## Inositol-3-phosphate synthase 1 (ELL) in Canis lupus

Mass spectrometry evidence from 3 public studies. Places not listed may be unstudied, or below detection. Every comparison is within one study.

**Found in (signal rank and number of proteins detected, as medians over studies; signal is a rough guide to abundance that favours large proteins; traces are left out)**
• cerebrospinal fluid	#640 of 1000 (1 study)
• mammary tumor	#1300 of 2000 (1 study)

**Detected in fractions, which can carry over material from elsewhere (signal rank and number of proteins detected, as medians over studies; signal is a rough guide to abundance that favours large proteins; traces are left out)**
• cerebrospinal fluid, extracellular vesicles	#200 of 1300 (1 study)
• jejunum, mucus	#1000 of 3500 (1 study)

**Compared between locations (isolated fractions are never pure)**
• SEC fraction 3 (EV-enriched) vs intact CSF — pooled cerebrospinal fluid from dogs — 14x higher (n=3)
• SEC fraction 3 vs SEC fraction 4 — pooled cerebrospinal fluid from dogs — 6.1x higher (n=3)